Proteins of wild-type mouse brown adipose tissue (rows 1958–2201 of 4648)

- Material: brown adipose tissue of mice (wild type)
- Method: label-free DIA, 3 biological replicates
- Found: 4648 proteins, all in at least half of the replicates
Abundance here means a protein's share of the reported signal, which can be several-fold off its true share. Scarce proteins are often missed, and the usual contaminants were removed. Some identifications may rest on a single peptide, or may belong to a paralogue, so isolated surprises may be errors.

| gene name | description | amount (ppm) | detected in |
| --- | --- | --- | --- |
| Abhd16a | Phosphatidylserine lipase ABHD16A | 34 | 3/3 |
| Mrpl49 | Large ribosomal subunit protein mL49 | 34 | 3/3 |
| Nrdc | Nardilysin | 34 | 3/3 |
| Guk1 | Guanylate kinase | 34 | 3/3 |
| Ndrg3 | Protein NDRG3 | 34 | 3/3 |
| Mrpl3 | Large ribosomal subunit protein uL3m | 34 | 3/3 |
| Sf3b3 | Splicing factor 3B subunit 3 | 34 | 3/3 |
| Eng | Endoglin | 34 | 3/3 |
| Mcu | Calcium uniporter protein, mitochondrial | 34 | 3/3 |
| F11r | Junctional adhesion molecule A | 34 | 3/3 |
| Dynll2 | Dynein light chain 2, cytoplasmic | 34 | 3/3 |
| Snrpa1 | U2 small nuclear ribonucleoprotein A' | 34 | 3/3 |
| Mylk | Myosin light chain kinase, smooth muscle | 34 | 3/3 |
| Tars3/Tars1 | Threonine--tRNA ligase 2, cytoplasmic | 34 | 3/3 |
| Ipo7 | Importin-7 | 34 | 3/3 |
| Mettl26 | Methyltransferase-like 26 | 34 | 3/3 |
| Sh3kbp1 | SH3 domain-containing kinase-binding protein 1 | 34 | 3/3 |
| Retsat | All-trans-retinol 13,14-reductase | 34 | 3/3 |
| Scpep1 | Retinoid-inducible serine carboxypeptidase | 33 | 3/3 |
| Lonp2 | Lon protease homolog 2, peroxisomal | 33 | 3/3 |
| Gstt1 | Glutathione S-transferase theta-1 | 33 | 3/3 |
| Mrpl35 | Large ribosomal subunit protein bL35m | 33 | 3/3 |
| Sco2 | Protein SCO2 homolog, mitochondrial | 33 | 3/3 |
| Dmac2l | ATP synthase subunit s, mitochondrial | 33 | 3/3 |
| Nudt21 | Cleavage and polyadenylation specificity factor subunit 5 | 33 | 3/3 |
| Sirt5 | NAD-dependent protein deacylase sirtuin-5, mitochondrial | 33 | 3/3 |
| Nudt19 | Acyl-coenzyme A diphosphatase NUDT19 | 33 | 3/3 |
| Myo1b/Myo1f | Unconventional myosin-Ib | 33 | 3/3 |
| Mapk14 | Mitogen-activated protein kinase 14 | 33 | 3/3 |
| Fam107b | Protein FAM107B | 33 | 2/3 |
| Plxna4 | Plexin-A4 | 33 | 3/3 |
| Cul5 | Cullin-5 | 33 | 3/3 |
| Stx4 | Syntaxin-4 | 33 | 3/3 |
| Rras2 | Ras-related protein R-Ras2 | 33 | 3/3 |
| Cutc | Copper homeostasis protein cutC homolog | 33 | 3/3 |
| Psmd5 | 26S proteasome non-ATPase regulatory subunit 5 | 33 | 3/3 |
| Emc8 | ER membrane protein complex subunit 8 | 33 | 3/3 |
| Ablim1 | Actin-binding LIM protein 1 | 33 | 3/3 |
| Sqor | Sulfide:quinone oxidoreductase, mitochondrial | 33 | 3/3 |
| Ilf2 | Interleukin enhancer-binding factor 2 | 33 | 3/3 |
| Q8WUR0 | Protein C19orf12 homolog | 33 | 3/3 |
| Tmem256 | Transmembrane protein 256 | 33 | 3/3 |
| Abhd15 | Protein ABHD15 | 33 | 3/3 |
| Gimap4 | GTPase IMAP family member 4 | 33 | 3/3 |
| Mrm2 | rRNA methyltransferase 2, mitochondrial | 33 | 3/3 |
| Lbr | Delta(14)-sterol reductase LBR | 33 | 3/3 |
| Rab8b | Ras-related protein Rab-8B | 33 | 3/3 |
| Asah1 | Acid ceramidase | 33 | 3/3 |
| Cox16 | Cytochrome c oxidase assembly protein COX16 homolog, mitochondrial | 33 | 3/3 |
| Lamtor1 | Ragulator complex protein LAMTOR1 | 33 | 3/3 |
| Clptm1 | Putative lipid scramblase CLPTM1 | 33 | 3/3 |
| Myg1 | MYG1 exonuclease | 33 | 3/3 |
| Pon1 | Serum paraoxonase/arylesterase 1 | 33 | 3/3 |
| Arxes1/Arxes2 | Adipocyte-related X-chromosome expressed sequence 1 | 33 | 3/3 |
| Ppp2r5e/Ppp2r5a | Serine/threonine-protein phosphatase 2A 56 kDa regulatory subunit epsilon isoform | 32 | 3/3 |
| Raly | RNA-binding protein Raly | 32 | 3/3 |
| Mtdh | Protein LYRIC | 32 | 3/3 |
| Nucks1 | Nuclear ubiquitous casein and cyclin-dependent kinase substrate 1 | 32 | 3/3 |
| Gss | Glutathione synthetase | 32 | 3/3 |
| Copg1 | Coatomer subunit gamma-1 | 32 | 3/3 |
| Lrrc47 | Leucine-rich repeat-containing protein 47 | 32 | 3/3 |
| Dtd2 | D-aminoacyl-tRNA deacylase 2 | 32 | 3/3 |
| Fetub | Fetuin-B | 32 | 3/3 |
| Dctn3 | Dynactin subunit 3 | 32 | 3/3 |
| Chordc1 | Cysteine and histidine-rich domain-containing protein 1 | 32 | 3/3 |
| Dnajb11 | DnaJ homolog subfamily B member 11 | 32 | 3/3 |
| Fars2 | Phenylalanine--tRNA ligase, mitochondrial | 32 | 3/3 |
| Ykt6 | Synaptobrevin homolog YKT6 | 32 | 3/3 |
| Dysf | Dysferlin | 32 | 3/3 |
| Csnk2a1 | Casein kinase II subunit alpha | 32 | 3/3 |
| Adrm1 | Proteasomal ubiquitin receptor ADRM1 | 32 | 3/3 |
| Tm9sf3 | Transmembrane 9 superfamily member 3 | 32 | 3/3 |
| Septin8 | Septin-8 | 32 | 3/3 |
| Cox17 | Cytochrome c oxidase copper chaperone | 32 | 3/3 |
| Immp2l | Mitochondrial inner membrane protease subunit 2 | 32 | 3/3 |
| Khdrbs1/Khdrbs3 | KH domain-containing, RNA-binding, signal transduction-associated protein 1 | 32 | 3/3 |
| C2cd2l | Phospholipid transfer protein C2CD2L | 32 | 3/3 |
| Eml2 | Echinoderm microtubule-associated protein-like 2 | 32 | 3/3 |
| Nherf2 | Na(+)/H(+) exchange regulatory cofactor NHE-RF2 | 32 | 3/3 |
| Snrpf | Small nuclear ribonucleoprotein F | 32 | 3/3 |
| Pepd | Xaa-Pro dipeptidase | 32 | 3/3 |
| Cse1l | Exportin-2 | 32 | 3/3 |
| Xpo1 | Exportin-1 | 32 | 3/3 |
| Dek | Protein DEK | 32 | 3/3 |
| Lsm12 | Protein LSM12 | 32 | 3/3 |
| Cds2 | Phosphatidate cytidylyltransferase 2 | 32 | 3/3 |
| Entpd2 | Ectonucleoside triphosphate diphosphohydrolase 2 | 32 | 3/3 |
| Btnl9 | Butyrophilin-like protein 9 | 32 | 3/3 |
| Fxr1 | RNA-binding protein FXR1 | 31 | 3/3 |
| Snrpa | U1 small nuclear ribonucleoprotein A | 31 | 3/3 |
| Coq4 | Ubiquinone biosynthesis protein COQ4 homolog, mitochondrial | 31 | 3/3 |
| Ilf3 | Interleukin enhancer-binding factor 3 | 31 | 3/3 |
| Memo1 | Protein MEMO1 | 31 | 3/3 |
| Osbpl9 | Oxysterol-binding protein-related protein 9 | 31 | 3/3 |
| Eif1ax | Eukaryotic translation initiation factor 1A, X-chromosomal | 31 | 3/3 |
| Impdh2/Impdh1 | Inosine-5'-monophosphate dehydrogenase 2 | 31 | 3/3 |
| Tamm41 | Phosphatidate cytidylyltransferase, mitochondrial | 31 | 3/3 |
| Rab12 | Ras-related protein Rab-12 | 31 | 3/3 |
| Ccdc51 | Mitochondrial potassium channel | 31 | 3/3 |
| Plin3 | Perilipin-3 | 31 | 3/3 |
| Dpysl3 | Dihydropyrimidinase-related protein 3 | 31 | 3/3 |
| Iqgap2/Iqgap1 | Ras GTPase-activating-like protein IQGAP2 | 31 | 3/3 |
| Nmt2 | Glycylpeptide N-tetradecanoyltransferase 2 | 31 | 3/3 |
| Tmem120b | Transmembrane protein 120B | 31 | 3/3 |
| Ipo5 | Importin-5 | 31 | 3/3 |
| Ppp5c | Serine/threonine-protein phosphatase 5 | 31 | 3/3 |
| Igbp1 | Immunoglobulin-binding protein 1 | 31 | 3/3 |
| Ifitm3 | Interferon-induced transmembrane protein 3 | 31 | 3/3 |
| Reep6 | Receptor expression-enhancing protein 6 | 31 | 3/3 |
| Plaa | Phospholipase A-2-activating protein | 31 | 3/3 |
| Ergic1 | Endoplasmic reticulum-Golgi intermediate compartment protein 1 | 31 | 3/3 |
| Gmppb | Mannose-1-phosphate guanylyltransferase catalytic subunit beta | 31 | 3/3 |
| Ppme1 | Protein phosphatase methylesterase 1 | 31 | 3/3 |
| Cops5 | COP9 signalosome complex subunit 5 | 31 | 3/3 |
| Rnf123 | E3 ubiquitin-protein ligase RNF123 | 31 | 3/3 |
| Stat5a/Stat5b | Signal transducer and activator of transcription 5A | 31 | 3/3 |
| S100a1 | Protein S100-A1 | 31 | 3/3 |
| Afg3l1 | Mitochondrial inner membrane m-AAA protease component AFG3L1 | 31 | 3/3 |
| Aars1 | Alanine--tRNA ligase, cytoplasmic | 30 | 3/3 |
| Sort1 | Sortilin | 30 | 3/3 |
| Ndufaf7 | Protein arginine methyltransferase NDUFAF7, mitochondrial | 30 | 3/3 |
| Dkc1 | H/ACA ribonucleoprotein complex subunit DKC1 | 30 | 3/3 |
| Csnk2b | Casein kinase II subunit beta | 30 | 3/3 |
| Sumo1 | Small ubiquitin-related modifier 1 | 30 | 3/3 |
| Trappc5 | Trafficking protein particle complex subunit 5 | 30 | 3/3 |
| Limch1 | LIM and calponin homology domains-containing protein 1 | 30 | 3/3 |
| Deptor | DEP domain-containing mTOR-interacting protein | 30 | 3/3 |
| Prss56 | Serine protease 56 | 30 | 3/3 |
| Glb1 | Beta-galactosidase | 30 | 3/3 |
| Cops3 | COP9 signalosome complex subunit 3 | 30 | 3/3 |
| Chmp5 | Charged multivesicular body protein 5 | 30 | 3/3 |
| Stx7 | Syntaxin-7 | 30 | 3/3 |
| Gclm | Glutamate--cysteine ligase regulatory subunit | 30 | 3/3 |
| Sgcb | Beta-sarcoglycan | 30 | 3/3 |
| Coro1c | Coronin-1C | 30 | 3/3 |
| Pals2 | Protein PALS2 | 30 | 3/3 |
| Cotl1 | Coactosin-like protein | 30 | 3/3 |
| Bnip3 | BCL2/adenovirus E1B 19 kDa protein-interacting protein 3 | 30 | 3/3 |
| Trabd | TraB domain-containing protein | 30 | 3/3 |
| Ssr3 | Translocon-associated protein subunit gamma | 30 | 3/3 |
| Top2b | DNA topoisomerase 2-beta | 30 | 3/3 |
| Mapre1 | Microtubule-associated protein RP/EB family member 1 | 30 | 3/3 |
| Edf1 | Endothelial differentiation-related factor 1 | 30 | 3/3 |
| Rbp4 | Retinol-binding protein 4 | 30 | 3/3 |
| Sh2b2 | SH2B adapter protein 2 | 30 | 3/3 |
| Hnrnpdl | Heterogeneous nuclear ribonucleoprotein D-like | 30 | 3/3 |
| Tmem120a | Transmembrane protein 120A | 30 | 3/3 |
| Uba3 | NEDD8-activating enzyme E1 catalytic subunit | 30 | 3/3 |
| Ebp | 3-beta-hydroxysteroid-Delta(8),Delta(7)-isomerase | 30 | 3/3 |
| Creld1 | Protein disulfide isomerase Creld1 | 30 | 3/3 |
| Rimoc1 | RAB7A-interacting MON1-CCZ1 complex subunit 1 | 30 | 3/3 |
| Nap1l1 | Nucleosome assembly protein 1-like 1 | 30 | 3/3 |
| Hcfc1 | Host cell factor 1 | 30 | 3/3 |
| Denr | Density-regulated protein | 29 | 3/3 |
| Map1lc3a/Map1lc3b | Microtubule-associated protein 1 light chain 3 alpha | 29 | 3/3 |
| Nif3l1 | NIF3-like protein 1 | 29 | 3/3 |
| Jup | Junction plakoglobin | 29 | 3/3 |
| Arf5 | ADP-ribosylation factor 5 | 29 | 3/3 |
| Alg5 | Dolichyl-phosphate beta-glucosyltransferase | 29 | 3/3 |
| Drg2 | Developmentally-regulated GTP-binding protein 2 | 29 | 3/3 |
| Trappc1 | Trafficking protein particle complex subunit 1 | 29 | 3/3 |
| Tapbpl | Tapasin-related protein | 29 | 3/3 |
| Nudc | Nuclear migration protein nudC | 29 | 3/3 |
| Adss2 | Adenylosuccinate synthetase isozyme 2 | 29 | 3/3 |
| Pten | Phosphatidylinositol 3,4,5-trisphosphate 3-phosphatase and dual-specificity protein phosphatase PTEN | 29 | 3/3 |
| Tspan18 | Tetraspanin-18 | 29 | 3/3 |
| Osbpl11 | Oxysterol-binding protein-related protein 11 | 29 | 3/3 |
| Cyp2e1 | Cytochrome P450 2E1 | 29 | 3/3 |
| Agrn | Agrin | 29 | 3/3 |
| Pdlim5 | PDZ and LIM domain protein 5 | 29 | 3/3 |
| Srprb | Signal recognition particle receptor subunit beta | 29 | 3/3 |
| Rhog | Rho-related GTP-binding protein RhoG | 29 | 3/3 |
| Ccdc90b | Coiled-coil domain-containing protein 90B, mitochondrial | 29 | 3/3 |
| Lamtor3 | Ragulator complex protein LAMTOR3 | 29 | 3/3 |
| Copg2/Copg1 | Coatomer subunit gamma-2 | 29 | 3/3 |
| Eif5b | Eukaryotic translation initiation factor 5B | 29 | 3/3 |
| Ighg1 | Ig gamma-1 chain C region secreted form | 29 | 3/3 |
| Slc3a2 | Amino acid transporter heavy chain SLC3A2 | 29 | 3/3 |
| Aldh3a1/Aldh3a2 | Aldehyde dehydrogenase, dimeric NADP-preferring | 28 | 3/3 |
| Ruvbl1 | RuvB-like 1 | 28 | 3/3 |
| Psmb9 | Proteasome subunit beta type-9 | 28 | 3/3 |
| Eif4g3 | Eukaryotic translation initiation factor 4 gamma 3 | 28 | 3/3 |
| Lsm8 | U6 snRNA-associated Sm-like protein LSm8 | 28 | 3/3 |
| Lgals3bp | Galectin-3-binding protein | 28 | 3/3 |
| Srrm2 | Serine/arginine repetitive matrix protein 2 | 28 | 3/3 |
| Mrpl33 | Large ribosomal subunit protein bL33m | 28 | 3/3 |
| Top1 | DNA topoisomerase 1 | 28 | 3/3 |
| Yme1l1 | ATP-dependent zinc metalloprotease YME1L1 | 28 | 3/3 |
| Cyp20a1 | Cytochrome P450 20A1 | 28 | 3/3 |
| Ppp3ca | Protein phosphatase 3 catalytic subunit alpha | 28 | 3/3 |
| Tppp3 | Tubulin polymerization-promoting protein family member 3 | 28 | 3/3 |
| Trappc4 | Trafficking protein particle complex subunit 4 | 28 | 3/3 |
| Scrn2 | Secernin-2 | 28 | 3/3 |
| Slc25a23 | Mitochondrial adenyl nucleotide antiporter SLC25A23 | 28 | 3/3 |
| Dmd | Dystrophin | 28 | 3/3 |
| Sf3b1 | Splicing factor 3B subunit 1 | 28 | 3/3 |
| Thrap3 | Thyroid hormone receptor-associated protein 3 | 28 | 3/3 |
| Trnt1 | CCA tRNA nucleotidyltransferase 1, mitochondrial | 28 | 3/3 |
| Anpep | Aminopeptidase N | 28 | 3/3 |
| Marcks | Myristoylated alanine-rich C-kinase substrate | 28 | 3/3 |
| Celf1/Celf2 | CUGBP Elav-like family member 1 | 28 | 3/3 |
| Shank3 | SH3 and multiple ankyrin repeat domains protein 3 | 28 | 3/3 |
| Efhd2 | EF-hand domain-containing protein D2 | 28 | 3/3 |
| Ceacam1 | Cell adhesion molecule CEACAM1 | 28 | 3/3 |
| Igf2r | Cation-independent mannose-6-phosphate receptor | 28 | 3/3 |
| Mtres1 | Mitochondrial transcription rescue factor 1 | 28 | 3/3 |
| Hax1 | HCLS1-associated protein X-1 | 28 | 3/3 |
| Orm1 | Alpha-1-acid glycoprotein 1 | 28 | 3/3 |
| Fkbp8 | Peptidyl-prolyl cis-trans isomerase FKBP8 | 28 | 3/3 |
| Cbx1 | Chromobox protein homolog 1 | 28 | 3/3 |
| Srp9 | Signal recognition particle 9 kDa protein | 28 | 3/3 |
| Tbcb | Tubulin-folding cofactor B | 28 | 3/3 |
| Cnn1 | Calponin-1 | 28 | 3/3 |
| Parp1 | Poly [ADP-ribose] polymerase 1 | 27 | 3/3 |
| Actr10 | Actin-related protein 10 | 27 | 3/3 |
| Ubqln1/Ubqln4/Ubqln2 | Ubiquilin-1 | 27 | 3/3 |
| Ank1 | Ankyrin-1 | 27 | 3/3 |
| Mrps10 | Small ribosomal subunit protein uS10m | 27 | 3/3 |
| Nolc1 | Nucleolar and coiled-body phosphoprotein 1 | 27 | 3/3 |
| Tgfbi | Transforming growth factor-beta-induced protein ig-h3 | 27 | 3/3 |
| Fbl | rRNA 2'-O-methyltransferase fibrillarin | 27 | 3/3 |
| Aamdc | Mth938 domain-containing protein | 27 | 3/3 |
| Pak3/Pak2 | Serine/threonine-protein kinase PAK 3 | 27 | 3/3 |
| Mtpap | Poly(A) RNA polymerase, mitochondrial | 27 | 3/3 |
| Arpin | Arpin | 27 | 3/3 |
| Phpt1 | 14 kDa phosphohistidine phosphatase | 27 | 3/3 |
| Tmem160 | Transmembrane protein 160 | 27 | 3/3 |
| Mmgt1 | ER membrane protein complex subunit 5 | 27 | 3/3 |
| Rnps1 | RNA-binding protein with serine-rich domain 1 | 27 | 3/3 |
| Nfic/Nfix/Nfib/… | Nuclear factor 1 C-type | 27 | 3/3 |
| Safb | Scaffold attachment factor B1 | 27 | 3/3 |
| Ubap2l | Ubiquitin-associated protein 2-like | 27 | 3/3 |
| Cuta | Protein CutA | 27 | 3/3 |
| Trappc6b | Trafficking protein particle complex subunit 6B | 27 | 3/3 |
| Anks1a | Ankyrin repeat and SAM domain-containing protein 1A | 27 | 3/3 |
| Pitpnb | Phosphatidylinositol transfer protein beta isoform | 27 | 3/3 |
| Ap3b1 | AP-3 complex subunit beta-1 | 27 | 3/3 |
| Uqcc5 | Ubiquinol-cytochrome c reductase complex assembly factor 5 | 27 | 3/3 |
| Fcgrt | IgG receptor FcRn large subunit p51 | 27 | 3/3 |
| Ralb | Ras-related protein Ral-B | 27 | 3/3 |
| Pxmp4 | Peroxisomal membrane protein 4 | 27 | 3/3 |
| Cbr2 | Carbonyl reductase [NADPH] 2 | 27 | 3/3 |
| Ptbp3 | Polypyrimidine tract-binding protein 3 | 27 | 3/3 |
| Ivns1abp | Influenza virus NS1A-binding protein homolog | 27 | 3/3 |